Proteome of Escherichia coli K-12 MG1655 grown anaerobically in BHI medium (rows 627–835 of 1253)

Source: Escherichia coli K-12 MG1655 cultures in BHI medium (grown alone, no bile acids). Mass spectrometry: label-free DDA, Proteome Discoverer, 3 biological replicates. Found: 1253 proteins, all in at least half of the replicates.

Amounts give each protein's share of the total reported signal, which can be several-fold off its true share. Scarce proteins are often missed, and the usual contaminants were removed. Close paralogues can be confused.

Multidrug resistance protein MdtF (mdtF): 96 ppm; Putative monooxygenase YdhR (ydhR): 95 ppm; GTP pyrophosphokinase (relA): 94 ppm; Galactitol 1-phosphate 5-dehydrogenase (gatD): 94 ppm; UPF0352 protein YejL (yejL): 94 ppm; Sugar phosphatase YidA (yidA): 93 ppm; Methionyl-tRNA formyltransferase (fmt): 93 ppm; NADPH:quinone oxidoreductase MdaB (mdaB): 93 ppm; Iron-sulfur cluster insertion protein ErpA (erpA): 92 ppm; Beta-1,6-galactofuranosyltransferase WbbI (wbbI): 92 ppm; Phosphatidylserine decarboxylase proenzyme (psd): 92 ppm; Formate hydrogenlyase subunit 7 (hycG): 92 ppm; Uncharacterized protein YhhA (yhhA): 91 ppm; Aldehyde reductase Ahr (ahr): 91 ppm; Ribosome maturation factor RimM (rimM): 90 ppm; Hydrogenase-2 operon protein HybA (hybA): 90 ppm; UPF0149 protein YgfB (ygfB): 90 ppm; HTH-type transcriptional regulatory protein TyrR (tyrR): 89 ppm; Putative acyl-CoA dehydrogenase AidB (aidB): 89 ppm; Large ribosomal subunit protein bL35 (rpmI): 89 ppm; Octaprenyl diphosphate synthase (ispB): 89 ppm; Chaperone protein YcdY (ycdY): 89 ppm; Dihydroorotate dehydrogenase (quinone) (pyrD): 88 ppm; GTPase ObgE/CgtA (obgE): 88 ppm; Periplasmic beta-glucosidase (bglX): 87 ppm.
RNA polymerase-associated protein RapA (rapA): 87 ppm; Isoaspartyl dipeptidase (iadA): 86 ppm; 6-phospho-beta-glucosidase BglA (bglA): 86 ppm; Nitrate/nitrite antiporter NarK (narK): 86 ppm; Phage shock protein A (pspA): 85 ppm; Chaperone protein DnaJ (dnaJ): 84 ppm; Putative ABC transporter arginine-binding protein 2 (artI): 84 ppm; NAD(P) transhydrogenase subunit beta (pntB): 84 ppm; Transcriptional repressor FrmR (frmR): 83 ppm; Cell division ATP-binding protein FtsE (ftsE): 83 ppm; tRNA-binding protein YgjH (ygjH): 82 ppm; Oligoribonuclease (orn): 82 ppm; Low-affinity inorganic phosphate transporter PitA (pitA): 82 ppm; Anaerobic glycerol-3-phosphate dehydrogenase subunit C (glpC): 81 ppm; Queuine tRNA-ribosyltransferase (tgt): 80 ppm; Glycerol-3-phosphate acyltransferase (plsB): 80 ppm; Ancillary SecYEG translocon subunit (yfgM): 79 ppm; Esterase FrsA (frsA): 79 ppm; Glutathione S-transferase GstA (gstA): 79 ppm; Succinate-semialdehyde dehydrogenase [NADP(+)] GabD (gabD): 78 ppm; UPF0502 protein YceH (yceH): 78 ppm; Uracil-DNA glycosylase (ung): 77 ppm; Hydroxylamine reductase (hcp): 77 ppm; Probable hydrolase YcaC (ycaC): 77 ppm; Pantothenate synthetase (panC): 75 ppm.
Transketolase 2 (tktB): 75 ppm; Oligopeptide transport ATP-binding protein OppD (oppD): 75 ppm; Uncharacterized protein YjbR (yjbR): 74 ppm; Deoxyuridine 5'-triphosphate nucleotidohydrolase (dut): 74 ppm; dITP/XTP pyrophosphatase (rdgB): 74 ppm; Phospho-2-dehydro-3-deoxyheptonate aldolase, Phe-sensitive (aroG): 74 ppm; Glyoxylate/hydroxypyruvate reductase B (ghrB): 74 ppm; Outer-membrane lipoprotein carrier protein (lolA): 73 ppm; Threonine synthase (thrC): 73 ppm; Fructose-1,6-bisphosphatase 1 class 2 (glpX): 72 ppm; Ribosomal RNA small subunit methyltransferase H (rsmH): 72 ppm; Formate hydrogenlyase regulatory protein HycA (hycA): 72 ppm; Imidazole glycerol phosphate synthase subunit HisH (hisH): 72 ppm; Nicotinamide-nucleotide amidohydrolase PncC (pncC): 72 ppm; Uncharacterized protein YibL (yibL): 72 ppm; MltA-interacting protein (mipA): 71 ppm; Ubiquinone biosynthesis O-methyltransferase (ubiG): 71 ppm; Pyridoxine/pyridoxal/pyridoxamine kinase (pdxK): 71 ppm; Right origin-binding protein (rob): 70 ppm; Uncharacterized lipoprotein YajG (yajG): 70 ppm; D-methionine-binding lipoprotein MetQ (metQ): 70 ppm; Probable pyruvate-flavodoxin oxidoreductase (ydbK): 69 ppm; tRNA pseudouridine synthase D (truD): 69 ppm; L-threonine 3-dehydrogenase (tdh): 69 ppm; Pyrroline-5-carboxylate reductase (proC): 69 ppm.
Thiol:disulfide interchange protein DsbA (dsbA): 69 ppm; Bifunctional protein FolD (folD): 69 ppm; DNA-binding transcriptional activator EvgA (evgA): 68 ppm; 3-deoxy-manno-octulosonate cytidylyltransferase (kdsB): 68 ppm; Formate hydrogenlyase subunit 6 (hycF): 67 ppm; Uridine kinase (udk): 67 ppm; Uncharacterized protein YecA (yecA): 67 ppm; Single-stranded DNA-binding protein (ssb): 67 ppm; Anaerobic dimethyl sulfoxide reductase chain B (dmsB): 67 ppm; Thiol:disulfide interchange protein DsbC (dsbC): 67 ppm; Exodeoxyribonuclease III (xthA): 67 ppm; Large ribosomal RNA subunit accumulation protein YceD (yceD): 67 ppm; Cytochrome bo(3) ubiquinol oxidase subunit 2 (cyoA): 67 ppm; Phosphoribosylamine--glycine ligase (purD): 66 ppm; Nitrate/nitrite response regulator protein NarP (narP): 66 ppm; Glutamate-pyruvate aminotransferase AlaA (alaA): 66 ppm; Oxygen-insensitive NADPH nitroreductase (nfsA): 66 ppm; Magnesium-transporting ATPase, P-type 1 (mgtA): 65 ppm; tRNA-specific 2-thiouridylase MnmA (mnmA): 65 ppm; Peptidyl-prolyl cis-trans isomerase A (ppiA): 65 ppm; 3-dehydroquinate synthase (aroB): 64 ppm; Ribosomal RNA large subunit methyltransferase I (rlmI): 64 ppm; D-ribose pyranase (rbsD): 64 ppm; Uncharacterized protein YibT (yibT): 64 ppm; Ribosomal RNA small subunit methyltransferase A (rsmA): 64 ppm.
DNA ligase (ligA): 64 ppm; 3'(2'),5'-bisphosphate nucleotidase CysQ (cysQ): 64 ppm; tRNA uridine 5-carboxymethylaminomethyl modification enzyme MnmG (mnmG): 63 ppm; Cell division protein ZapA (zapA): 63 ppm; GMP reductase (guaC): 63 ppm; Iron-binding protein IscA (iscA): 62 ppm; Spermidine/putrescine import ATP-binding protein PotA (potA): 62 ppm; Citrate lyase acyl carrier protein (citD): 61 ppm; Putative acyl-CoA thioester hydrolase YbhC (ybhC): 61 ppm; HTH-type transcriptional regulator KdgR (kdgR): 61 ppm; Proline/betaine transporter (proP): 61 ppm; Uncharacterized protein YfgD (yfgD): 60 ppm; Recombination-associated protein RdgC (rdgC): 60 ppm; Uncharacterized protein YbeL (ybeL): 59 ppm; 4-hydroxy-tetrahydrodipicolinate reductase (dapB): 59 ppm; Methionine synthase (metH): 59 ppm; Glutathionyl-hydroquinone reductase YqjG (yqjG): 59 ppm; Probable ketoamine kinase YniA (yniA): 58 ppm; Fumarate and nitrate reduction regulatory protein (fnr): 58 ppm; GTPase Era (era): 58 ppm; Polyphosphate kinase (ppk): 58 ppm; Protein YchN (ychN): 58 ppm; tRNA modification GTPase MnmE (mnmE): 57 ppm; Hydrogenase maturation factor HypD (hypD): 57 ppm; GTP cyclohydrolase 1 (folE): 57 ppm.
Protein UshA (ushA): 57 ppm; Uncharacterized oxidoreductase YhhX (yhhX): 57 ppm; Probable ATP-binding protein YbiT (ybiT): 57 ppm; Cys-tRNA(Pro)/Cys-tRNA(Cys) deacylase YbaK (ybaK): 57 ppm; Protein GnsA (gnsA): 57 ppm; Cytoskeleton protein RodZ (rodZ): 57 ppm; Uncharacterized lipoprotein YedD (yedD): 56 ppm; Cell division protein FtsA (ftsA): 56 ppm; Protein translocase subunit SecY (secY): 56 ppm; Ribosomal silencing factor RsfS (rsfS): 56 ppm; Ribosomal RNA small subunit methyltransferase B (rsmB): 56 ppm; Dual-specificity RNA methyltransferase RlmN (rlmN): 55 ppm; 1-(5-phosphoribosyl)-5-[(5-phosphoribosylamino)methylideneamino] imidazole-4-carboxamide isomerase (hisA): 55 ppm; Protein tas (tas): 55 ppm; Guanylate kinase (gmk): 55 ppm; LexA repressor (lexA): 55 ppm; Lipoprotein-releasing system ATP-binding protein LolD (lolD): 55 ppm; Chaperedoxin (cnoX): 55 ppm; Molybdopterin synthase sulfur carrier subunit (moaD): 54 ppm; dTDP-4-dehydrorhamnose 3,5-epimerase (rfbC): 54 ppm; Succinate--CoA ligase [ADP-forming] subunit beta (sucC): 54 ppm; Cell division topological specificity factor (minE): 54 ppm; Lipopolysaccharide export system ATP-binding protein LptB (lptB): 54 ppm; Protein YciI (yciI): 54 ppm; Magnesium and cobalt efflux protein CorC (corC): 53 ppm.
DNA topoisomerase 4 subunit A (parC): 53 ppm; Bifunctional aspartokinase/homoserine dehydrogenase 2 (metL): 52 ppm; Transcriptional regulator SlyA (slyA): 52 ppm; Protein YffB (yffB): 51 ppm; Penicillin-binding protein activator LpoB (lpoB): 51 ppm; Low specificity L-threonine aldolase (ltaE): 50 ppm; Multidrug efflux pump subunit AcrB (acrB): 50 ppm; Metalloprotease TldD (tldD): 50 ppm; Iron-sulfur cluster assembly protein SufA (sufA): 50 ppm; Free methionine-R-sulfoxide reductase (msrC): 50 ppm; Probable ATP-dependent transporter SufC (sufC): 50 ppm; DNA-binding transcriptional dual regulator OxyR (oxyR): 49 ppm; Molybdopterin adenylyltransferase (mog): 49 ppm; Small heat shock protein IbpA (ibpA): 49 ppm; 1-deoxyxylulose-5-phosphate synthase YajO (yajO): 49 ppm; dTDP-4-amino-4,6-dideoxygalactose transaminase (wecE): 49 ppm; Spermidine/putrescine-binding periplasmic protein (potD): 49 ppm; Pyridoxal phosphate homeostasis protein (yggS): 48 ppm; Uncharacterized protein YffS (yffS): 48 ppm; Signal peptidase I (lepB): 48 ppm; 2-oxoglutarate dehydrogenase E1 component (sucA): 48 ppm; Argininosuccinate synthase (argG): 48 ppm; Glucose-1-phosphatase (agp): 48 ppm; Aspartate carbamoyltransferase catalytic subunit (pyrB): 47 ppm; Serine/threonine kinase YeaG (yeaG): 47 ppm.
Protein HemX (hemX): 47 ppm; Intermembrane phospholipid transport system lipoprotein MlaA (mlaA): 47 ppm; tRNA/tmRNA (uracil-C(5))-methyltransferase (trmA): 47 ppm; 2-C-methyl-D-erythritol 2,4-cyclodiphosphate synthase (ispF): 47 ppm; Nitrite reductase (NADH) small subunit (nirD): 46 ppm; NMN amidohydrolase-like protein YfaY (yfaY): 46 ppm; Trehalose-6-phosphate hydrolase (treC): 46 ppm; Glycine betaine/proline betaine-binding periplasmic protein (proX): 46 ppm; Protein YhfA (yhfA): 46 ppm; RNA polymerase sigma factor RpoS (rpoS): 45 ppm; PEP-dependent dihydroxyacetone kinase, dihydroxyacetone-binding subunit DhaK (dhaK): 45 ppm; Protein FdhE (fdhE): 44 ppm; Putative dehydratase subunit YjiM (yjiM): 44 ppm; Transcription-repair-coupling factor (mfd): 44 ppm; Dihydropteroate synthase (folP): 44 ppm; RNase adapter protein RapZ (rapZ): 44 ppm; Chromosomal replication initiator protein DnaA (dnaA): 44 ppm; Ribosomal RNA small subunit methyltransferase C (rsmC): 43 ppm; PTS system N-acetylglucosamine-specific EIICBA component (nagE): 43 ppm; Glutathione S-transferase GstB (gstB): 43 ppm; dCTP deaminase (dcd): 43 ppm; UDP-N-acetyl-D-mannosamine dehydrogenase (wecC): 42 ppm; Uncharacterized oxidoreductase YghA (yghA): 42 ppm; NADH-quinone oxidoreductase subunit I (nuoI): 42 ppm; Cell division protein ZipA (zipA): 41 ppm.
Inner membrane protein YagU (yagU): 41 ppm; ATP-dependent lipid A-core flippase (msbA): 41 ppm; Molybdopterin synthase catalytic subunit (moaE): 41 ppm; UPF0253 protein YaeP (yaeP): 41 ppm; UDP-N-acetylmuramoylalanine--D-glutamate ligase (murD): 41 ppm; 3-deoxy-D-manno-octulosonate 8-phosphate phosphatase KdsC (kdsC): 40 ppm; Protein CreA (creA): 40 ppm; Cyclopropane-fatty-acyl-phospholipid synthase (cfa): 40 ppm; Putative RNA-binding protein YbcJ (ybcJ): 40 ppm.